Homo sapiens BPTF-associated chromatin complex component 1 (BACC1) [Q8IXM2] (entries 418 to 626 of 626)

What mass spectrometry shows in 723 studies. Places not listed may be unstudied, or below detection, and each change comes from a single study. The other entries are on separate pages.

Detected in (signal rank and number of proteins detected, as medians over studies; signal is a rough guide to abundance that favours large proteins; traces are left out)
- MelJuSo cells | no. 3800 of 6700 (1 study)
- LS1034 cells | no. 4200 of 7900 (1 study)
- GP2d cells | no. 3700 of 6200 (1 study)
- gingival fibroblasts (Homo sapiens with Human alphaherpesvirus 1) | no. 3400 of 5200 (1 study)
- CaOV3 cells | no. 3400 of 5000 (1 study)
- bronchial epithelial cells (Homo sapiens with Severe acute respiratory syndrome-related coronavirus) | no. 3500 of 5400 (1 study)
- A549 cells (Homo sapiens with Human adenovirus C serotype 5) | no. 3600 of 5600 (1 study)
- retinal pigment epithelium | no. 4100 of 7100 (1 study)
- AsPC-1 cells | no. 3500 of 5300 (2 studies, 2700 to 4400)
- differentiated neural progenitor cells | no. 3800 of 5900 (1 study)
- HAP1 cells | no. 4100 of 7100 (9 studies, middle half 3700 to 4600)
- A673 cells | no. 3800 of 5900 (2 studies, 3500 to 4000)
- intestinal organoid monolayers (Homo sapiens with microbial community) | no. 3900 of 6300 (1 study)
- K562 cells | no. 3900 of 6300 (4 studies, 2300 to 5400)
- pancreatic neuroendocrine neoplasm | no. 4200 of 7000 (1 study)
- A375 cells | no. 4500 of 8000 (4 studies, 1500 to 6200)
- RKO cells | no. 3800 of 5900 (3 studies, 3700 to 3900)
- A549-hACE2 cells | no. 4100 of 6700 (1 study)
- fibroblasts (Homo sapiens with Murine respirovirus) | no. 4300 of 7300 (1 study)
- Ewing sarcoma cells | no. 4300 of 7300 (1 study)
- A431 cells | no. 4500 of 8000 (2 studies, 3800 to 5200)
- kidney tubulointerstitium | no. 4200 of 6800 (1 study)
- DAOY cells | no. 3900 of 5900 (2 studies, 3000 to 4800)
- foreskin fibroblasts | no. 4800 of 9000 (1 study)
- gastric cancer cell lines | no. 4400 of 7500 (1 study)
- MD55A3 cells | no. 4500 of 7700 (1 study)
- SNU-423 cells | no. 4200 of 6600 (1 study)
- A549-hACE2 cells (Homo sapiens with Severe acute respiratory syndrome coronavirus 2) | no. 4200 of 6700 (1 study)
- Hs 578T cells | no. 3800 of 5500 (1 study)
- hepatic stellate cells | no. 4100 of 6400 (1 study)
- PC-3 cells | no. 4500 of 7600 (3 studies, 2100 to 4800)
- osteosarcoma cells | no. 4400 of 7100 (1 study)
- MDA-MB-468 cells | no. 5400 of 11000 (1 study)
- urothelial cells | no. 4600 of 7500 (1 study)
- MCF7 and T47D cells | no. 4500 of 7400 (1 study)
- colon goblet cells | no. 4300 of 6800 (1 study)
- KM12SM cells | no. 4300 of 6700 (1 study)
- PLB-985 cells | no. 4100 of 5900 (1 study)
- THP-1 macrophages (Homo sapiens with Vaccinia virus) | no. 4500 of 7200 (1 study)
- HPAC cells | no. 4200 of 6100 (1 study)
- U2OS cells | no. 5000 of 8300 (4 studies, 3200 to 5300)
- PSN1 cells | no. 5100 of 8900 (1 study)
- Flp-In T-REx 293 cells | no. 5000 of 8300 (1 study)
- giant cell tumor of bone cells | no. 4700 of 7000 (1 study)
- urothelial cells (Homo sapiens with BK polyomavirus) | no. 4800 of 7500 (1 study)
- organotypic epidermis | no. 4600 of 6700 (1 study)
- Huh7 cells (Homo sapiens with MERS coronavirus) | no. 4700 of 6900 (1 study)
- metastatic pancreatic ductal adenocarcinoma tumor | no. 4800 of 7000 (1 study)
- GAMG cells | no. 4900 of 7400 (1 study)
- 293T cells (Homo sapiens with Severe acute respiratory syndrome coronavirus 2) | no. 5200 of 7600 (1 study)
- 293T cells | no. 5300 of 7600 (1 study)
- IMR-90 cells | no. 5900 of 8500 (1 study)
- D283 Med cells | no. 6300 of 9600 (1 study)

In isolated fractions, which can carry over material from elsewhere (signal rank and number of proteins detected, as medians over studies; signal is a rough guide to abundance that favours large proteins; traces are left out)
- P493-6 cells, membranes | no. 470 of 2700 (1 study)
- HEK293 cells, chromatin | no. 740 of 4500 (1 study)
- MDS-L cells, nucleus | no. 610 of 2400 (1 study)
- HEK293F cells, nucleus | no. 990 of 5100 (1 study)
- MDA-MB-231 cells, nucleus | no. 1200 of 4600 (1 study)
- foreskin fibroblasts, nucleus | no. 1200 of 4500 (1 study)
- BLaER1 cells, chromatin | no. 1300 of 4800 (1 study)
- iPSC-derived cardiac fibroblast matrix, decellularized extracellular matrix | no. 1400 of 5700 (1 study)

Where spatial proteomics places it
- nucleus | Flp-In 293 cells, HEK293 cells, SGBS adipocytes, iNeurons

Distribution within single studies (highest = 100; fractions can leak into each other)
- haematopoietic and lymphoid cancer cell lines 100, bone cancer cell lines 88, upper aerodigestive tract cancer cell lines 76, large intestine cancer cell lines 63, down to thyroid cancer cells 29
- MCF7 cells 100, LCC2 cells 65, HCC1569 cells 60, HCC70 cells 58, down to SK-BR-3 cells 21
- CAL-51 cells 100, MCF7 cells 75, SUM149PT cells 71, MDA-MB-157 cells 60, down to BT-20 cells 24
- Kupffer cells 100, liver sinusoidal endothelial cells 33, hepatocytes 11, hepatic stellate cells 10
- embryoid bodies 100, embryonic stem cells 72, foreskin fibroblasts 47
- SD-1 cells 100, EOL-1 cells 92, MOLM-13 cells 75, OCI-AML5 cells 67, down to PLB-985 cells 18
- RPMI-7951 cells 100, A375 cells 53, SH-4 cells 50, SK-MEL-1 cells 44, down to G-361 cells 7
- COG-LL-394h cells 100, P12-ICHIKAWA cells 99, RPMI-8402 cells 95, COG-LL-332h cells 90, down to HPB-ALL cells 37
- SU.86.86 cells 100, COR-L24 cells 64, TT cells 34, KYSE-270 cells 20
- HEK293T cells 100, Jurkat cells 81, CAL-33 cells 72, SK-N-AS cells 27
- stromal vascular fraction 100
- Hep3B cells 100, Huh7 cells 97, PH5CH hepatocytes 94, SNU-387 cells 68, down to HuH-1 cells 13
- NCI-H1975 cells 100, MCF7 cells 62, NCI-H2030 cells 52, LPS141 cells 43, down to SK-MEL-2 cells 7
- MIA PaCa-2 cells 100, PANC-1 cells 72, Panc 10.05 cells 62, SW1990 cells 39, down to AsPC-1 cells 22
- Hep3B cells 100, Huh7 cells 97, PH5CH cells 93, SNU-387 cells 67, down to HuH-1 cells 13
- NCI-H23 cells culture medium 100, NCI-H1975 cells culture medium 54, NCI-H1437 cells culture medium 14
- KURAMOCHI cells 100, IGROV1 cells 100, OVSAHO cells 69, A2780 cells 53, down to JHOC-5 cells 11
- fractions of neural stem cells: nucleus 100, whole 48, cytosol 46
- BT-549 cells 100, MDA-MB-231 cells 32, MCF10A cells 21

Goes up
- doxycycline-induced EWSR1-FLI1 knockdown vs untreated [human A673 Ewing sarcoma cells with doxycycline-inducible EWSR1-FLI1 shRNA]: 1.6-fold (n=3)
- triple-negative breast tumor vs matched adjacent non-tumor tissue [surgically resected breast tissue from patients with triple-negative breast cancer]: 1.9-fold (n=9)
- BT-549 triple-negative breast cancer cells vs non-tumorigenic MCF-10A cells [human BT-549 breast cancer cells vs human MCF-10A breast epithelial cells]: 4.9-fold (n=9)
- day 25 vs day 0 of differentiation [human cerebral organoids derived from stem cells]: 1.5-fold (n=4)
- day 43 vs day 0 of differentiation [human cerebral organoids derived from stem cells]: 1.6-fold (n=4)
- Torin plus CK2 inhibitor vs Torin alone [cultured human cells (FamC set)]: 1.5-fold (n=4)
- Torin plus CK2 inhibitor vs Torin alone [cultured human cells (FamB set)]: 1.6-fold (n=4)
- LIN28B siRNA vs non-targeting control siRNA [human Daoy medulloblastoma cells]: 1.6-fold (n=3)
- embryoid bodies vs iPSCs [embryoid bodies differentiated from human hi12 iPSCs vs human hi12 induced pluripotent stem cells]: 1.8-fold (n=3)
- embryoid body differentiation vs undifferentiated stem cells [embryoid bodies differentiated from human H9 embryonic stem cells vs human H9 embryonic stem cells]: 1.4-fold (n=3)
- doxycycline-induced AFG3L2 E408Q vs uninduced (DMSO) [human HEK cells with inducible His-tagged AFG3L2]: 1.5-fold (n=5)
- doxycycline-induced SPG7 E409Q vs uninduced (DMSO) [human HEK cells with inducible His-tagged SPG7]: 1.6-fold (n=5)
- HNF4A DNA-binding domain deletion vs wild type, at day 9 [hepatic progenitor cells (day 9 of differentiation) derived from human embryonic stem cells]: 1.7-fold (n=4)
- MERS-CoV infection (24 h) vs mock [human Huh7 hepatoma cells]: 1.3-fold (n=3)
- day 2 vs day 0 of neuronal differentiation [H9 human embryonic stem cells differentiating into induced neurons by NGN2 induction]: 1.5-fold (n=2)
- day 4 vs day 0 of neuronal differentiation [H9 human embryonic stem cells differentiating into induced neurons by NGN2 induction]: 3.6-fold (n=2)
- day 6 vs day 0 of neuronal differentiation [H9 human embryonic stem cells differentiating into induced neurons by NGN2 induction]: 4.2-fold (n=2)
- day 8 vs day 0 of neuronal differentiation [H9 human embryonic stem cells differentiating into induced neurons by NGN2 induction]: 4.9-fold (n=2); this study has 2 more such comparisons
- iPSC 201B7 vs parental dermal fibroblasts [human induced pluripotent stem cells 201B7 vs human dermal fibroblasts HDF1388 in culture]: 3.1-fold (n=3)
- day 3 of neuronal differentiation vs undifferentiated iPSCs [human KOLF2.1J iPSCs differentiated into neurons in culture]: 3.1-fold (n=5)
- day 7 of neuronal differentiation vs undifferentiated iPSCs [human KOLF2.1J iPSCs differentiated into neurons in culture]: 4.3-fold (n=5)
- day 10 of neuronal differentiation vs undifferentiated iPSCs [human KOLF2.1J iPSCs differentiated into neurons in culture]: 3.5-fold (n=5)
- day 14 of neuronal differentiation vs undifferentiated iPSCs [human KOLF2.1J iPSCs differentiated into neurons in culture]: 2.5-fold (n=5)
- day 21 of neuronal differentiation vs undifferentiated iPSCs [human KOLF2.1J iPSCs differentiated into neurons in culture]: 2.2-fold (n=5)
- HSV-1 (MOI 1, 5 days) vs mock infection [human iPSC-derived (KOLF2.1J) neurons differentiated for 21 days]: 1.5-fold (n=3)
- imatinib-resistant ImR vs parental K562, both drug-free [human K562 chronic myeloid leukemia cells and their imatinib-resistant derivative ImR]: 2-fold (n=4)
- differentiation day 1 (24 h) vs proliferating myoblasts (day -1) [immortalized human KM155C25 skeletal muscle satellite cells]: 1.3-fold (n=3)
- lymphocyte-rich hepatocellular carcinoma vs adjacent normal tissue [formalin-fixed paraffin-embedded liver tissue from patients with hepatocellular carcinoma]: 3.5-fold (n=13)
- day 15 of differentiation vs day 0, wild type [human LUHMES cells differentiated towards neurons in culture]: 1.8-fold (n=3)
- STARD7 shRNA knockdown vs control shRNA [human MCF7 breast cancer cells]: 1.7-fold (n=3)
- day 21 neural stem cells vs day 0 iPSCs [3D neural stem cell spheroids derived from human SBAD2 iPSCs by neural induction vs human SBAD2 induced pluripotent stem cells]: 1.7-fold (n=5)
- BCL2 inhibitor (72 h) vs DMSO [human high-grade serous ovarian cancer cells]: 1.7-fold (n=3)
- pancreatoblastoma vs normal [formalin-fixed paraffin-embedded pancreas tissue from people]: 1.9-fold (n=9)
- doxycycline-induced EWSR1-FLI1 knockdown vs untreated [human RD-ES Ewing sarcoma cells with doxycycline-inducible EWSR1-FLI1 shRNA]: 1.7-fold (n=3)
- differentiated vs undifferentiated, wild type [human SH-SY5Y neuroblastoma cells]: 1.5-fold (n=3)
- doxycycline-induced EWSR1-FLI1 knockdown vs untreated [human SK-ES-1 Ewing sarcoma cells with doxycycline-inducible EWSR1-FLI1 shRNA]: 1.8-fold (n=3)
- CPSF6 knockdown vs non-silencing control, both at 39 °C [human U-2 OS osteosarcoma cells]: quantified only in CPSF6 KD 39 °C (n=4)

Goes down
- 22Rv1 prostate cancer cells vs benign RWPE-1 cells, both in MEM [human 22Rv1 prostate cancer cells vs human RWPE-1 benign prostate epithelial cells]: 2.4-fold (n=3)
- bleomycin (60 ug/mL, 72 h) vs DMSO control [human A549 lung adenocarcinoma cells]: 1.7-fold (n=5)
- osteogenic induction for 14 days vs growth medium (day 0), mock control cells [human ASC/TERT1 adipose-derived mesenchymal stem cells carrying an empty vector]: 1.9-fold (n=3)
- osteogenic induction for 14 days vs growth medium (day 0), control shRNA cells [human ASC/TERT1 adipose-derived mesenchymal stem cells carrying a control shRNA vector]: 1.7-fold (n=3)
- EBV infection (2 days) vs uninfected [primary B cells isolated from human peripheral blood and cultured]: 1.4-fold (n=3)
- EBV infection (4 days) vs uninfected [primary B cells isolated from human peripheral blood and cultured]: 2.3-fold (n=3)
- EBV infection (7 days) vs uninfected [primary B cells isolated from human peripheral blood and cultured]: 2-fold (n=3)
- cortical organoids (IDMA medium) vs undifferentiated iPSCs [10-week cortical organoids differentiated from human induced pluripotent stem cells vs human induced pluripotent stem cells (UCLiOO017-A-1 line)]: 1.6-fold (n=3)
- cortical organoids (BrainPhys medium) vs undifferentiated iPSCs [10-week cortical organoids differentiated from human induced pluripotent stem cells vs human induced pluripotent stem cells (UCLiOO017-A-1 line)]: 2.8-fold (n=3)
- rosiglitazone vs solvent control [adipocytes differentiated in culture from stromal vascular fraction cells of human subcutaneous adipose tissue]: 1.8-fold (n=7)
- gefitinib-resistant HCC827/GR vs parental HCC827 [human HCC827 lung adenocarcinoma cells]: 3.6-fold (n=3)
- BRG1 knockout after 8 months vs early time point [human HCT116 colorectal cancer cells]: 2.1-fold (n=2)
- MFN2-FLAG re-expression vs MFN2 knockout [human HEK293 cells]: 1.6-fold (n=5)
- NDUFB10 knockout vs wild type [human HEK293T cells]: 1.5-fold (n=3)
- MG132 vs DMSO in complete medium [human HEK293T cells]: 1.8-fold (n=4)
- HCMV infection (48 h) vs mock, in wild-type cells [human HFF-1 foreskin fibroblasts]: 1.8-fold (n=4)
- HCMV infection (72 h) vs mock, in wild-type cells [human HFF-1 foreskin fibroblasts]: 2-fold (n=4)
- HCMV infection (72 h) vs mock, in ZAP knockout cells [human HFF-1 foreskin fibroblasts]: 1.6-fold (n=4)
- sodium butyrate plus IL-5 (5 days) vs undifferentiated [human HL-60 clone 15 cells]: 1.9-fold (n=4)
- Ngn2-induced neurons (18 days) vs hiPSCs [human hiPSC-derived Ngn2-induced neurons vs human hiPSCs]: 3.2-fold (n=2)
- ATG12 knockout vs wild type [day-12 induced neurons derived from human H9 embryonic stem cells]: 1.5-fold (n=3)
- day 7 of neuronal induction vs undifferentiated iPSCs [human iPSC-derived cells carrying doxycycline-inducible NGN2, cultured feeder-free]: 1.5-fold (n=3)
- day 14 of neuronal induction vs undifferentiated iPSCs [human iPSC-derived cells carrying doxycycline-inducible NGN2, cultured feeder-free]: 2.2-fold (n=3)
- passage 0 vs day 17 of differentiation [human induced pluripotent stem cells differentiated into keratinocytes in culture]: 1.5-fold (n=5)
- day 4 of differentiation vs day 0 iPSCs [human Ff-I01 iPSCs differentiated into hepatocyte-like cells in 2D culture]: 1.3-fold (n=2)
- day 9 of differentiation vs day 0 iPSCs [human Ff-I01 iPSCs differentiated into hepatocyte-like cells in 2D culture]: 1.4-fold (n=3)
- day 11 of differentiation vs day 0 iPSCs [human Ff-I01 iPSCs differentiated into hepatocyte-like cells in 2D culture]: 1.4-fold (n=3)
- day 13 of differentiation vs day 0 iPSCs [human Ff-I01 iPSCs differentiated into hepatocyte-like cells in 2D culture]: 2-fold (n=3); this study has 2 more such comparisons
- apical-out suspension culture vs Matrigel culture, both in differentiation medium for 6 days [human jejunal enteroids derived from adult stem cells]: 2-fold (n=4)
- hepatocellular carcinoma vs intrahepatic cholangiocarcinoma on normal liver [fresh-frozen tumour tissue from patients with liver or bile duct cancers]: 2.8-fold (n=6)
- LNCaP prostate cancer cells vs benign RWPE-1 cells, both in MEM [human LNCaP prostate cancer cells vs human RWPE-1 benign prostate epithelial cells]: 3.6-fold (n=3)
- palbociclib (7 days) vs DMSO, in serum-containing medium [human MDA-MB-231 breast cancer cells]: 2.5-fold (n=2)
- palbociclib (7 days) vs DMSO, serum-free medium for the last 24 h [human MDA-MB-231 breast cancer cells]: 2.1-fold (n=3)
- CAF-induced MDSC vs immature dendritic cells [monocyte-derived myeloid cells from healthy human blood donors]: 1.5-fold (n=3)
- IGF1 supplementation vs none, day 7 of differentiation [primary human myotubes differentiated in culture from skeletal muscle myoblasts in serum-free medium]: 1.7-fold (n=4)
- RMC-7977 (168 h) vs DMSO [human PANC-1 pancreatic cancer cells]: 1.6-fold (n=3)
- PC3 prostate cancer cells vs benign RWPE-1 cells, both in MEM [human PC3 prostate cancer cells vs human RWPE-1 benign prostate epithelial cells]: 1.7-fold (n=3)
- STAU1 knockdown vs control [human RD embryonal rhabdomyosarcoma cells]: 2.1-fold (n=3)
- day 8 vs day 0 of neuronal induction, 3D culture [human ReNcell neural stem cells differentiated into neurons]: 1.4-fold (n=2)
- day 18 vs day 0 of neuronal induction, 3D culture [human ReNcell neural stem cells differentiated into neurons]: 1.8-fold (n=2)
- VZV infection (48 h) vs uninfected [human SK-N-BE2 neuroblastoma cells]: 1.8-fold (n=12)
- 500 nM decitabine vs untreated [human SKOV3-IP1 ovarian cancer cells]: 3-fold (n=3)
- MZ1-resistant vs parental [human SUM159 breast cancer cells]: quantified only in parental (n=4)
- H2O2 (20 min) vs untreated [chromatin fraction of human U2OS cells]: quantified only in untreated (n=4)
- H2O2 (60 min) vs untreated [chromatin fraction of human U2OS cells]: quantified only in untreated (n=4)
- aging vs control [human WI-38 fibroblast cells]: 2.4-fold

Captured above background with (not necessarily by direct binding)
- unmodified AMANZI A RNA pull-down vs sense control RNA pull-down [RNA pull-downs from nuclear extract of human cultured cells]: 2-fold (n=3)
- TurboID-PARP7 pull-down vs parental cells without TurboID [streptavidin pull-downs of biotinylated proteins from human HAP1 cells]: quantified only in TurboID-PARP7 (n=3)
- anti-IGF2BP3 pull-down vs control IgG, DMSO vehicle [anti-IGF2BP3 or control IgG immunoprecipitates from human HCT116 cells]: quantified only in IGF2BP3 DMSO (n=3)
- anti-IGF2BP3 pull-down vs control IgG, tunicamycin [anti-IGF2BP3 or control IgG immunoprecipitates from human HCT116 cells]: quantified only in IGF2BP3 tunicamycin (n=3)
- anti-IGF2BP3 pull-down with RNase wash vs control IgG, DMSO vehicle [anti-IGF2BP3 or control IgG immunoprecipitates from human HCT116 cells]: quantified only in IGF2BP3 DMSO RNase (n=3)
- full-length RNPS1-UltraID vs NLS-UltraID control [streptavidin pull-downs of biotinylated proteins from human HEK293 Flp-In T-REx cells expressing Myc-UltraID constructs]: quantified only in RNPS1 full-length (n=4)
- EHMT2-BirA*Flag pull-down vs BirA*Flag alone [streptavidin pull-downs from human HEK293 cells]: 4.5-fold (n=3)
- tLT330-BirA*Flag pull-down vs BirA*Flag alone [streptavidin pull-downs from human HEK293 cells]: 3.7-fold (n=3)
- AMP-Rlig1 pull-down vs bead control, unstressed cells [pull-downs with recombinant AMP-Rlig1 from lysates of human HEK293 Rlig1-knockout cells vs pull-downs with beads alone from lysates of human HEK293 Rlig1-knockout cells]: 8.8-fold (n=3)
- K57A-Rlig1 pull-down vs bead control, unstressed cells [pull-downs with recombinant K57A-Rlig1 from lysates of human HEK293 Rlig1-knockout cells vs pull-downs with beads alone from lysates of human HEK293 Rlig1-knockout cells]: 4.5-fold (n=3)
- anti-CCT3 IP vs mock IgG IP, nuclear fraction [pull-downs from the nuclear fraction of DSP-crosslinked human HEK293-F cells]: quantified only in nucleus CCT3 (n=4)
- APEX2-SEC23A vs APEX2 alone, in TECPR2 mutant cells [human 293T cells expressing APEX2 alone or APEX2-tagged ER exit site components]: 2.9-fold (n=4)
- IRF9-TurboID vs TurboID-GFP, both with IFN-α2 for 20 min [streptavidin pull-downs of biotinylated proteins from human MRC-5/hTERT lung fibroblasts expressing TurboID fusions]: quantified only in IRF9 20 min (n=3)
- IRF9-TurboID vs TurboID-GFP, both with IFN-α2 for 120 min [streptavidin pull-downs of biotinylated proteins from human MRC-5/hTERT lung fibroblasts expressing TurboID fusions]: quantified only in IRF9 120 min (n=3)

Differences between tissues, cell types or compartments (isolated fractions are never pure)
- immune-enriched vs tumor-enriched cellular neighborhood [archival FFPE triple-negative breast cancer tissue, laser-microdissected cellular neighborhoods]: 1.7-fold higher (n=4)
- nucleus vs cytosol, resting cells [Homo sapiens CD4+ T cells]: 5.1-fold higher (n=3)
- nucleus vs cytoplasm in mock-infected cells [Homo sapiens cultured cells]: 14-fold higher (n=4)
- fibroblastic foci vs IPF alveoli [laser-capture microdissected formalin-fixed lung tissue from humans]: 79-fold lower (n=12)
- foreskin fibroblasts vs H9 embryonic stem cells [Homo sapiens]: 1.5-fold lower (n=3)
- nuclear vs cytoplasmic fraction, mock-infected [Homo sapiens foreskin fibroblasts]: 3.7-fold higher (n=3)
- HCT116 vs HCT15 cells, both with BSA vehicle [Homo sapiens]: 3.5-fold lower (n=6)
- nuclear fraction vs cytoplasmic fraction [Homo sapiens HEK293F cells]: 5.3-fold higher (n=4)
- HepG2 cells vs PH5CH hepatocytes [Homo sapiens]: 1.5-fold lower (n=3)
- HLE cells vs PH5CH hepatocytes [Homo sapiens]: 3.4-fold lower (n=3)
- hiPS cells vs HEK293 cells, both carrying inducible KRAB-dCas9 [Homo sapiens]: 1.9-fold higher (n=3)
- neurites vs somata, wild-type ZNF804A [Homo sapiens iPSC-derived cortical neurons]: 2-fold lower (n=5)
- KURAMOCHI vs NIHOVCAR3 cells [Homo sapiens]: 3.2-fold higher (n=6)
- KURAMOCHI vs CAOV3 cells [Homo sapiens]: 6.8-fold higher (n=6)
- liver sinusoidal endothelial cells vs hepatocytes [Homo sapiens]: 2.7-fold higher (n=3)
- nucleus vs whole cell input [human neural stem cells]: 2.1-fold higher (n=4)
- nucleus vs cytosol [human neural stem cells]: 2.2-fold higher (n=4)
- hSYN1::dTomato+ neurons vs SOX2::EGFP+ progenitors at day 40 [Homo sapiens]: 1.3-fold higher (n=3)
- whole adipose tissue vs stromal vascular fraction [Homo sapiens]: quantified only in Stromal vascular fraction (n=7)

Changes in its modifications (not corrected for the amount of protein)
- S110 phosphorylation (Q8IXM2): calcium ionophore-derived EVs (30 min) vs PBS [human HMEC-1 microvascular endothelial cells]: 1.7-fold lower (n=3)
- S110 phosphorylation (Q8IXM2): MRTX1257 (24 h) vs DMSO [human MIA PaCa-2 pancreatic cancer cells]: 1.7-fold lower (n=4)
- S110 phosphorylation (Q8IXM2): SCF (30 min) vs untreated [human skin-derived mast cells cultured from skin]: 1.9-fold higher (n=3)
- S110 phosphorylation (Q8IXM2): SCF (30 min) vs untreated [human skin-derived mast cells cultured from foreskin tissue]: 1.9-fold higher (n=3)
- S35 phosphorylation (Q8IXM2): LB-100 (4 µM, 12 h) vs untreated [human SW-480 colorectal adenocarcinoma cells]: 1.6-fold higher (n=4)
- S96 phosphorylation (Q8IXM2): orthochromatic stage vs polychromatophilic stage [FACS-sorted erythroid cells from in vitro differentiation of human CD34+ hematopoietic stem and progenitor cells]: 2.6-fold lower (n=4)
- S96 phosphorylation (Q8IXM2): MRTX1257 (24 h) vs DMSO [human NCI-H358 lung cancer cells]: 1.6-fold lower (n=4)
- S96 phosphorylation (Q8IXM2): calcium ionophore-derived EVs (30 min) vs PBS [human HMEC-1 microvascular endothelial cells]: 3.4-fold lower (n=3)
- S96 phosphorylation (Q8IXM2): MRTX1257 (24 h) vs DMSO [human MIA PaCa-2 pancreatic cancer cells]: 2.4-fold lower (n=4)
- S96 phosphorylation (Q8IXM2): DYRK1B-SFB overexpression (doxycycline, 36 h) vs DYRK1B control line [human RPE1 epithelial cells]: 1.7-fold lower (n=2)
- T161 phosphorylation (Q8IXM2): MRTX1257 (24 h) vs DMSO [human MIA PaCa-2 pancreatic cancer cells]: 1.4-fold lower (n=4)
- T161 phosphorylation (Q8IXM2): 8 days vs 0 min of differentiation [human pluripotent stem cells differentiating into cerebral organoids]: 1.4-fold lower (n=4)